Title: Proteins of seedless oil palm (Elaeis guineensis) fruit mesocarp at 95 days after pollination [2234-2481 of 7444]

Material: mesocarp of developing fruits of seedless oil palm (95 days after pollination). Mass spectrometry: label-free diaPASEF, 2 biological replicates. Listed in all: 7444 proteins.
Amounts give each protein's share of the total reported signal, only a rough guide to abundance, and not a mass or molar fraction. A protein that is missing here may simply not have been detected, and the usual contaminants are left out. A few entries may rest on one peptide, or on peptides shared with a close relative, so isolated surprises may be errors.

XP_019706271.1 probable mediator of RNA polymerase II transcription subunit 37c (ncbi_105044427): 58 ppm; XP_010943052.1 alpha-amylase isozyme 3D isoform X1 (ncbi_105060892): 58 ppm; XP_010925013.1 chaperonin CPN60-like 2, mitochondrial (ncbi_105047673): 58 ppm; XP_010925610.2 aspartate aminotransferase, mitochondrial (ncbi_105048107): 58 ppm; XP_010925672.1 heme-binding protein 2 (ncbi_105048157): 58 ppm; XP_010925513.1 acid phosphatase 1 isoform X1 (ncbi_105048024): 58 ppm; XP_010921549.1 MAPK kinase substrate protein At1g80180 (ncbi_105045051): 58 ppm; YP_006073141.1 ribosomal protein L14 (ncbi_12079424): 58 ppm; XP_029116090.1 ras-related protein RHN1 isoform X1 (ncbi_105058901): 58 ppm; XP_010932802.1 probable D-2-hydroxyglutarate dehydrogenase, mitochondrial isoform X1 (ncbi_105053375): 58 ppm; XP_010921728.1 vesicle-associated protein 1-2 (ncbi_105045225): 58 ppm; XP_010914037.1 nudix hydrolase 3 (ncbi_105039550): 58 ppm; XP_010932850.1 cyclin-A2-1 (ncbi_105053415): 58 ppm; XP_010924585.1 protein CURVATURE THYLAKOID 1C, chloroplastic (ncbi_105047369): 58 ppm; XP_010909673.1 E3 ubiquitin-protein ligase ORTHRUS 2 (ncbi_105035708): 58 ppm; XP_019701583.1 protein CHAPERONE-LIKE PROTEIN OF POR1, chloroplastic (ncbi_105036688): 58 ppm; XP_010918668.1 heavy metal-associated isoprenylated plant protein 3 isoform X1 (ncbi_105042975): 58 ppm; XP_010906314.1 uridine 5'-monophosphate synthase isoform X1 (ncbi_105033278): 58 ppm; XP_010907406.1 RNA-binding protein Y14A (ncbi_105034078): 58 ppm; XP_010922426.1 ruvB-like protein 1 (ncbi_105045743): 57 ppm; XP_010928318.1 probable sucrose-phosphate synthase 1 (ncbi_105050124): 57 ppm; XP_010917667.1 serine/threonine-protein phosphatase 4 regulatory subunit 2-B isoform X1 (ncbi_105042241): 57 ppm; XP_010940177.1 GDSL esterase/lipase At5g62930 isoform X1 (ncbi_105058819): 57 ppm; XP_010909501.1 E3 ubiquitin-protein ligase AIRP2 isoform X1 (ncbi_105035599): 57 ppm; XP_010922339.1 fasciclin-like arabinogalactan protein 4 (ncbi_105045674): 57 ppm; XP_010934462.1 plant UBX domain-containing protein 8 isoform X1 (ncbi_105054604): 57 ppm; XP_010939222.1 cytosolic sulfotransferase 12 (ncbi_105058122): 57 ppm.
XP_010943076.1 Bowman-Birk type trypsin inhibitor isoform X1 (ncbi_105060906): 57 ppm; XP_010943044.1 Bowman-Birk type trypsin inhibitor (ncbi_105060883): 57 ppm; XP_010909005.1 syntaxin-52 (ncbi_105035227): 57 ppm; XP_010924306.1 chlorophyll a-b binding protein of LHCII type 1 (ncbi_105047188): 57 ppm; XP_010929218.1 protein CYPRO4 (ncbi_105050771): 57 ppm; XP_010923075.1 pleckstrin homology domain-containing protein 1 (ncbi_105046243): 57 ppm; XP_010907949.1 uncharacterized protein LOC105034465 isoform X1 (ncbi_105034465): 57 ppm; XP_010933014.1 syntaxin-22 (ncbi_105053516): 57 ppm; XP_010927861.1 uncharacterized protein LOC105049799 (ncbi_105049799): 57 ppm; XP_010911977.1 protein BOLA2 (ncbi_105038011): 57 ppm; XP_029117560.1 aspartic proteinase-like protein 2 isoform X1 (ncbi_105034814): 57 ppm; XP_010941487.1 ATP-citrate synthase alpha chain protein 3 (ncbi_105059758): 57 ppm; XP_010942603.1 acetyl-CoA acetyltransferase, cytosolic 1 (ncbi_105060540): 57 ppm; XP_010926963.1 mitochondrial fission 1 protein A (ncbi_105049102): 57 ppm; XP_029119354.1 probable glucan 1,3-beta-glucosidase A (ncbi_114912642): 57 ppm; XP_010916443.1 17.6 kDa class I heat shock protein (ncbi_105041259): 57 ppm; XP_010932598.1 protein FLX-like 3 (ncbi_105053210): 57 ppm; XP_010921297.1 uncharacterized protein LOC105044912 isoform X1 (ncbi_105044912): 57 ppm; XP_010935952.1 GDP-mannose 3,5-epimerase 2 (ncbi_105055709): 56 ppm; XP_010928256.1 chaperone protein dnaJ A7A, chloroplastic (ncbi_105050087): 56 ppm; XP_010933528.1 dynamin-related protein 1E (ncbi_105053892): 56 ppm; XP_010910018.1 uncharacterized protein LOC105035990 (ncbi_105035990): 56 ppm; XP_010942742.1 DNA-directed RNA polymerases II, IV and V subunit 8B (ncbi_105060651): 56 ppm; XP_010936230.1 50S ribosomal protein 6, chloroplastic (ncbi_105055907): 56 ppm; XP_010923358.1 importin-5 (ncbi_105046460): 56 ppm; XP_010927201.1 splicing factor 3B subunit 1 (ncbi_105049293): 56 ppm; XP_010928866.1 ADP,ATP carrier protein 1, mitochondrial (ncbi_105050512): 56 ppm.
XP_010911972.1 VAMP-like protein YKT61 (ncbi_105038008): 56 ppm; XP_010924247.1 histone chaperone ASF1B (ncbi_105047131): 56 ppm; XP_010923340.1 DEAD-box ATP-dependent RNA helicase 37 (ncbi_105046448): 56 ppm; XP_010922755.1 protein FATTY ACID EXPORT 3, chloroplastic (ncbi_105045989): 56 ppm; XP_010918003.1 aspartic proteinase NANA, chloroplast (ncbi_105042469): 56 ppm; XP_010906493.1 4-hydroxy-3-methylbut-2-en-1-yl diphosphate synthase (ferredoxin), chloroplastic (ncbi_105033410): 56 ppm; XP_010941972.1 cysteine desulfurase, mitochondrial (ncbi_105060079): 56 ppm; XP_010914686.1 molybdopterin synthase sulfur carrier subunit (ncbi_105040013): 56 ppm; XP_010914910.1 mitogen-activated protein kinase kinase 1 (ncbi_105040189): 56 ppm; XP_010920077.1 uncharacterized protein LOC105044009 (ncbi_105044009): 56 ppm; XP_010912687.1 cytochrome c (ncbi_105038544): 56 ppm; XP_010916054.1 apoptosis inhibitor 5-like protein API5 (ncbi_105040980): 56 ppm; XP_010914662.1 tetratricopeptide repeat protein 1 (ncbi_105040000): 56 ppm; XP_010939956.1 peroxidase N (ncbi_105058658): 56 ppm; XP_010924866.1 isocitrate dehydrogenase (ncbi_105047582): 56 ppm; XP_010940693.1 60S ribosomal protein L21-1 (ncbi_105059166): 56 ppm; XP_010935693.3 uncharacterized protein LOC105055525 (ncbi_105055525): 56 ppm; XP_010905908.1 inositol-3-phosphate synthase (ncbi_105032996): 56 ppm; XP_010922450.1 serine/arginine-rich splicing factor RS2Z33 isoform X1 (ncbi_105045761): 56 ppm; XP_010920306.1 eukaryotic translation initiation factor (ncbi_105044190): 56 ppm; YP_006073090.1 ATP synthase CF0 subunit I (ncbi_12079378): 56 ppm; XP_010933642.1 coatomer subunit alpha-1 (ncbi_105053983): 56 ppm; XP_010934723.1 proliferating cell nuclear antigen (ncbi_105054821): 56 ppm; XP_010906002.1 calcineurin subunit B (ncbi_105033052): 56 ppm; XP_010931983.1 protein RETICULATA-RELATED 4, chloroplastic (ncbi_105052745): 56 ppm; XP_019704248.1 FT-interacting protein 7 (ncbi_105039464): 56 ppm; XP_010923554.1 mediator of RNA polymerase II transcription subunit 25 isoform X1 (ncbi_105046609): 55 ppm.
XP_010913399.1 LOW QUALITY PROTEIN: STOREKEEPER protein-like (ncbi_105039098): 55 ppm; XP_010934628.1 heat shock protein 83 (ncbi_105054742): 55 ppm; XP_010919160.1 histone H1 (ncbi_105043347): 55 ppm; XP_010908796.1 chlorophyll a-b binding protein 5, chloroplastic (ncbi_105035084): 55 ppm; XP_010918328.2 pentatricopeptide repeat-containing protein At3g49240, mitochondrial (ncbi_105042725): 55 ppm; XP_010928862.1 sm-like protein LSM7 (ncbi_105050506): 55 ppm; XP_010942846.1 indole-3-glycerol phosphate synthase, chloroplastic isoform X1 (ncbi_105060736): 55 ppm; XP_010912228.1 histone deacetylase HDT2 (ncbi_105038201): 55 ppm; XP_019702549.1 pentatricopeptide repeat-containing protein At4g38150 isoform X1 (ncbi_105034399): 55 ppm; XP_019710051.1 protein CROWDED NUCLEI 1 (ncbi_105056331): 55 ppm; XP_010932906.1 uncharacterized protein LOC105053452 (ncbi_105053452): 55 ppm; XP_029117794.1 uncharacterized protein LOC105035463 isoform X2 (ncbi_105035463): 55 ppm; XP_010934880.1 uncharacterized protein LOC105054927 (ncbi_105054927): 55 ppm; XP_010905110.1 vacuolar protein sorting-associated protein 28 homolog 1 (ncbi_105032363): 55 ppm; XP_010938544.1 protein transport protein SEC31 homolog B (ncbi_105057593): 55 ppm; XP_010940610.1 serine/threonine-protein phosphatase PP1 (ncbi_105059102): 55 ppm; XP_029119506.1 uncharacterized protein LOC105042167 isoform X3 (ncbi_105042167): 55 ppm; XP_029124410.1 branched-chain amino acid aminotransferase 2, chloroplastic (ncbi_105058185): 55 ppm; XP_010918400.1 bifunctional nitrilase/nitrile hydratase NIT4B isoform X1 (ncbi_105042779): 55 ppm; XP_010933465.1 probable ADP-ribosylation factor GTPase-activating protein AGD8 (ncbi_105053849): 55 ppm; XP_010936441.1 PI-PLC X domain-containing protein At5g67130 isoform X1 (ncbi_105056074): 55 ppm; XP_010906694.1 D-lactate dehydrogenase [cytochrome], mitochondrial isoform X1 (ncbi_105033532): 55 ppm; XP_010932531.1 dihydropyrimidine dehydrogenase (NADP(+)), chloroplastic (ncbi_105053171): 55 ppm; XP_010922102.1 SNF1-related protein kinase regulatory subunit beta-1 isoform X1 (ncbi_105045502): 55 ppm; XP_010941636.1 protein PHLOEM PROTEIN 2-LIKE A1 (ncbi_105059862): 55 ppm; XP_010932359.1 KH domain-containing protein At4g18375 isoform X1 (ncbi_105053051): 55 ppm; XP_010924668.1 40S ribosomal protein S24-1 (ncbi_105047443): 55 ppm.
XP_010943386.1 protein METHYLENE BLUE SENSITIVITY 1 (ncbi_105061124): 55 ppm; XP_019703074.2 ribonuclease TUDOR 1 (ncbi_105036009): 55 ppm; XP_010933515.1 NADH dehydrogenase [ubiquinone] 1 alpha subcomplex assembly factor 3 isoform X1 (ncbi_105053883): 55 ppm; XP_010922197.1 protein RETICULATA-RELATED 4, chloroplastic (ncbi_105045562): 55 ppm; XP_010939646.1 serine/arginine-rich splicing factor SC35 (ncbi_105058417): 55 ppm; XP_010910955.2 LOW QUALITY PROTEIN: acidic leucine-rich nuclear phosphoprotein 32-related protein 1-like (ncbi_105036936): 55 ppm; XP_010923909.1 calcium-dependent protein kinase 19 isoform X1 (ncbi_105046864): 55 ppm; XP_010938712.1 probable nucleolar protein 5-2 (ncbi_105057716): 55 ppm; XP_010924814.1 vacuolar protein sorting-associated protein 25 (ncbi_105047548): 54 ppm; XP_010911114.2 2-alkenal reductase (NADP(+)-dependent)-like, partial (ncbi_105037110): 54 ppm; XP_010905612.1 uncharacterized protein LOC105032758 (ncbi_105032758): 54 ppm; XP_010938380.1 uncharacterized protein LOC105057462 (ncbi_105057462): 54 ppm; XP_010924018.1 probable NAD(P)H dehydrogenase (quinone) FQR1-like 1 isoform X1 (ncbi_105046963): 54 ppm; XP_010940237.1 callose synthase 3 (ncbi_105058876): 54 ppm; XP_010918543.1 tripeptidyl-peptidase 2 (ncbi_105042882): 54 ppm; XP_010938036.1 uncharacterized protein LOC105057218 (ncbi_105057218): 54 ppm; XP_010942241.1 transcription initiation factor IIA subunit 2 (ncbi_105060291): 54 ppm; XP_010929515.1 histone H2A.1 (ncbi_105050979): 54 ppm; XP_010907857.1 DCN1-like protein 2 (ncbi_105034406): 54 ppm; XP_010907353.1 serine/threonine-protein phosphatase BSL3 isoform X1 (ncbi_105034029): 54 ppm; XP_010931977.1 mitochondrial Rho GTPase 1 isoform X1 (ncbi_105052740): 54 ppm; XP_010921978.1 eukaryotic translation initiation factor 3 subunit A isoform X1 (ncbi_105045408): 54 ppm; XP_010923604.1 14-3-3-like protein GF14 iota (ncbi_105046648): 54 ppm; XP_010922174.1 L-galactono-1,4-lactone dehydrogenase 2, mitochondrial (ncbi_105045546): 54 ppm; XP_010922773.1 eukaryotic translation initiation factor 2 subunit beta (ncbi_105046005): 54 ppm; XP_010939086.1 FRIGIDA-like protein 3 (ncbi_105058022): 54 ppm; XP_029118113.1 uncharacterized protein LOC105036935 (ncbi_105036935): 54 ppm.
XP_019710001.1 probable nucleoredoxin 1-2 (ncbi_109506533): 54 ppm; XP_010939978.1 uncharacterized protein LOC105058674 isoform X1 (ncbi_105058674): 54 ppm; XP_010933708.1 beta-ureidopropionase isoform X1 (ncbi_105054031): 54 ppm; XP_010923028.1 uncharacterized protein LOC105046209 (ncbi_105046209): 54 ppm; XP_010935133.1 protein FREE1 (ncbi_105055113): 54 ppm; XP_010916033.1 trans-resveratrol di-O-methyltransferase (ncbi_105040965): 54 ppm; XP_010922429.1 caffeoylshikimate esterase (ncbi_105045747): 54 ppm; XP_010923831.1 uncharacterized protein LOC105046804 (ncbi_105046804): 54 ppm; XP_010927429.1 uncharacterized protein LOC105049471 (ncbi_105049471): 54 ppm; XP_010921295.1 transcription factor Pur-alpha 1 isoform X1 (ncbi_105044910): 54 ppm; XP_010931898.1 ubiquitin carboxyl-terminal hydrolase 14 isoform X1 (ncbi_105052689): 54 ppm; XP_010942096.1 cinnamoyl-CoA reductase 1 (ncbi_105060184): 54 ppm; XP_010942646.1 GLABRA2 expression modulator (ncbi_105060572): 54 ppm; XP_010907483.1 ubiquitin carboxyl-terminal hydrolase MINDY-1 (ncbi_105034131): 54 ppm; XP_010931678.1 glyoxysomal fatty acid beta-oxidation multifunctional protein MFP-a (ncbi_105052538): 54 ppm; XP_010919027.1 peroxidase 5-like (ncbi_105043251): 53 ppm; XP_010934494.1 ras-related protein RABA3 (ncbi_105054628): 53 ppm; XP_010941317.1 3-dehydroquinate synthase, chloroplastic (ncbi_105059639): 53 ppm; XP_010921324.1 glucosidase 2 subunit beta isoform X1 (ncbi_105044925): 53 ppm; XP_010943828.1 N-carbamoylputrescine amidase (ncbi_105061473): 53 ppm; XP_010942595.1 transmembrane emp24 domain-containing protein p24beta2 (ncbi_105060535): 53 ppm; XP_010913179.1 uncharacterized protein LOC105038944 (ncbi_105038944): 53 ppm; XP_010923265.1 zingipain-2 (ncbi_105046391): 53 ppm; YP_006073104.1 photosystem I P700 apoprotein A1 (ncbi_12079391): 53 ppm; XP_010943679.1 mitochondrial import receptor subunit TOM40-1 (ncbi_105061360): 53 ppm; XP_010924402.1 reticulon-4-interacting protein 1, mitochondrial (ncbi_105047254): 53 ppm; XP_010926819.1 50S ribosomal protein L27, chloroplastic (ncbi_105048988): 53 ppm.
XP_010932751.1 probable WRKY transcription factor 43 (ncbi_105053348): 53 ppm; XP_019704215.1 lon protease homolog, mitochondrial (ncbi_105039934): 53 ppm; XP_010940214.1 heterogeneous nuclear ribonucleoprotein F isoform X1 (ncbi_105058857): 53 ppm; XP_010911059.2 polyadenylate-binding protein RBP45 (ncbi_105037055): 53 ppm; XP_010925925.1 60S ribosomal protein L27-3 (ncbi_105048332): 53 ppm; XP_010918986.1 synaptotagmin-5 (ncbi_105043216): 53 ppm; XP_010941227.1 mannose-1-phosphate guanylyltransferase 1 (ncbi_105059585): 53 ppm; XP_010919525.1 uncharacterized protein LOC105043619 (ncbi_105043619): 53 ppm; XP_019706983.1 ATP synthase subunit gamma, mitochondrial isoform X1 (ncbi_105046654): 53 ppm; XP_010931082.1 nuclear speckle splicing regulatory protein 1 (ncbi_105052077): 53 ppm; XP_010912291.1 cell division protein FtsZ homolog 2-2, chloroplastic (ncbi_105038248): 53 ppm; XP_010917633.1 uncharacterized protein LOC105042209 (ncbi_105042209): 53 ppm; XP_010919593.1 tyrosine-protein phosphatase non-receptor type 23 isoform X1 (ncbi_105043656): 53 ppm; XP_010943051.1 alpha-amylase isozyme 3D (ncbi_105060891): 53 ppm; XP_010916303.1 peptidyl-prolyl cis-trans isomerase FKBP42 isoform X1 (ncbi_105041156): 53 ppm; XP_010931643.1 stress-related protein (ncbi_105052510): 53 ppm; XP_010938838.1 glutathione transferase GST 23 (ncbi_105057829): 53 ppm; XP_010925616.1 peroxidase P7 (ncbi_105048111): 53 ppm; XP_010905890.1 26S proteasome non-ATPase regulatory subunit 14 homolog (ncbi_105032978): 53 ppm; XP_010933224.1 glycine-rich RNA-binding protein RZ1C isoform X1 (ncbi_105053664): 52 ppm; XP_010935791.1 2-methyl-6-phytyl-1,4-hydroquinone methyltransferase 1, chloroplastic (ncbi_105055609): 52 ppm; XP_010941183.1 pyruvate dehydrogenase E1 component subunit beta (ncbi_105059550): 52 ppm; XP_010936026.1 acid phosphatase 1 isoform X1 (ncbi_105055757): 52 ppm; XP_010929397.1 uncharacterized protein LOC105050883 (ncbi_105050883): 52 ppm; XP_010931803.1 protein EXPORTIN 1A (ncbi_105052628): 52 ppm; XP_010932105.1 AT-hook motif nuclear-localized protein 10 (ncbi_105052846): 52 ppm; XP_010914681.1 uncharacterized protein LOC105040011 (ncbi_105040011): 52 ppm.
XP_010934956.1 protein transport protein SEC16A homolog isoform X1 (ncbi_105054979): 52 ppm; XP_010938375.1 lipoamide acyltransferase component of branched-chain alpha-keto acid dehydrogenase complex, mitochondrial isoform X1 (ncbi_105057459): 52 ppm; XP_010916169.1 50S ribosomal protein L15, chloroplastic (ncbi_105041074): 52 ppm; XP_010925566.1 proton pump-interactor BIP131 (ncbi_105048078): 52 ppm; XP_029118903.1 rho guanine nucleotide exchange factor 8-like (ncbi_105041511): 52 ppm; XP_010925329.1 V-type proton ATPase subunit F (ncbi_105047900): 52 ppm; XP_029124209.1 probable 6-phosphogluconolactonase 2 isoform X1 (ncbi_105058106): 52 ppm; XP_010928557.1 LIM domain-containing protein WLIM1 (ncbi_105050295): 52 ppm; XP_010937470.1 eukaryotic translation initiation factor 3 subunit I isoform X1 (ncbi_105056837): 52 ppm; XP_010931363.1 cysteine-rich receptor-like protein kinase 15 (ncbi_105052292): 52 ppm; XP_010906206.1 protein DEK isoform X1 (ncbi_105033209): 52 ppm; XP_010919394.1 fructose-bisphosphate aldolase 1, chloroplastic (ncbi_105043516): 52 ppm; XP_010921365.1 inactive glucose-6-phosphate 1-dehydrogenase 4, chloroplastic (ncbi_105044954): 52 ppm; XP_010925351.1 protein SLOW GREEN 1, chloroplastic (ncbi_105047915): 52 ppm; XP_010926179.1 pyridoxal phosphate homeostasis protein (ncbi_105048542): 52 ppm; XP_010911601.2 probable mannitol dehydrogenase (ncbi_105037657): 52 ppm; XP_010935972.1 uncharacterized protein LOC105055723 (ncbi_105055723): 52 ppm; XP_010929083.1 anthocyanidin 3-O-glucosyltransferase 2 (ncbi_105050666): 52 ppm; XP_010928854.1 60S ribosomal protein L31 (ncbi_105050503): 52 ppm; XP_010916847.2 LOW QUALITY PROTEIN: neutral ceramidase-like (ncbi_105041599): 52 ppm; XP_010910321.1 protein SGT1 homolog isoform X1 (ncbi_105036259): 52 ppm; XP_010929089.2 protein FLX-like 2 (ncbi_105050674): 52 ppm; XP_010940068.1 pantothenate kinase 2 isoform X1 (ncbi_105058743): 51 ppm; XP_010922520.1 cucumber peeling cupredoxin (ncbi_105045783): 51 ppm; XP_010937392.1 polyadenylate-binding protein 2 isoform X1 (ncbi_105056782): 51 ppm; XP_010928289.1 triphosphate tunnel metalloenzyme 3 (ncbi_105050110): 51 ppm; XP_010937267.1 aminopeptidase M1-B (ncbi_105056651): 51 ppm.
XP_010936761.1 ATP synthase subunit O, mitochondrial (ncbi_105056307): 51 ppm; XP_010932924.1 ribonuclease P protein subunit p25-like protein isoform X4 (ncbi_105053461): 51 ppm; XP_010926610.1 molybdopterin biosynthesis protein CNX1 isoform X1 (ncbi_105048838): 51 ppm; XP_010933583.2 vesicle-associated protein 2-1 isoform X1 (ncbi_105053937): 51 ppm; XP_019703020.1 small nuclear ribonucleoprotein-associated protein B (ncbi_105035857): 51 ppm; XP_019707580.1 polyadenylate-binding protein-interacting protein 6 isoform X1 (ncbi_105048456): 51 ppm; XP_010931581.1 uncharacterized protein LOC105052439 (ncbi_105052439): 51 ppm; XP_010933585.1 50S ribosomal protein L19-2, chloroplastic (ncbi_105053938): 51 ppm; XP_010920185.1 translocase of chloroplast 120, chloroplastic (ncbi_105044086): 51 ppm; XP_010942217.1 protein FLX-like 2 isoform X1 (ncbi_105060272): 51 ppm; XP_010938417.1 protein RALF-like 33 (ncbi_105057490): 51 ppm; XP_010913007.1 acetolactate synthase 1, chloroplastic (ncbi_105038802): 51 ppm; XP_010925020.1 nucleosome assembly protein 1 (ncbi_105047679): 51 ppm; XP_010930429.1 uncharacterized protein LOC105051597 (ncbi_105051597): 51 ppm; XP_010936512.1 sulfiredoxin, chloroplastic/mitochondrial isoform X1 (ncbi_105056125): 51 ppm; XP_010939708.1 protein DMR6-LIKE OXYGENASE 2 isoform X1 (ncbi_105058462): 51 ppm; XP_010930774.1 FT-interacting protein 7 (ncbi_105051839): 51 ppm; XP_010920877.1 protein transport protein Sec61 subunit beta (ncbi_105044621): 51 ppm; XP_010941542.1 serine/threonine-protein phosphatase 6 regulatory subunit 3 isoform X1 (ncbi_105059799): 51 ppm; XP_010908786.1 LOW QUALITY PROTEIN: carbamoyl-phosphate synthase large chain, chloroplastic (ncbi_105035054): 51 ppm; XP_010931748.1 cytochrome c oxidase subunit 5C (ncbi_105052590): 51 ppm; XP_010910532.1 probable amidase At4g34880 (ncbi_105036465): 51 ppm; XP_019703261.1 uncharacterized protein LOC105036892 isoform X1 (ncbi_105036892): 51 ppm; XP_010931928.1 auxin-binding protein 4 (ncbi_105052708): 51 ppm; XP_010911436.1 binding partner of ACD11 1 (ncbi_105037477): 51 ppm; XP_010904849.1 protein THYLAKOID FORMATION1, chloroplastic (ncbi_105032175): 51 ppm; XP_010941996.1 phospholipase A-2-activating protein isoform X1 (ncbi_105060095): 51 ppm.
XP_010926238.2 40S ribosomal protein S27-2 (ncbi_105048591): 51 ppm; XP_010926584.1 ribulose-phosphate 3-epimerase, chloroplastic (ncbi_105048825): 51 ppm; XP_019701633.1 LOW QUALITY PROTEIN: delta(3,5)-Delta(2,4)-dienoyl-CoA isomerase, peroxisomal (ncbi_105061424): 51 ppm; XP_010937435.1 LRR receptor kinase SERK2 isoform X1 (ncbi_105056813): 51 ppm; XP_010916028.1 uncharacterized protein LOC105040958 (ncbi_105040958): 51 ppm.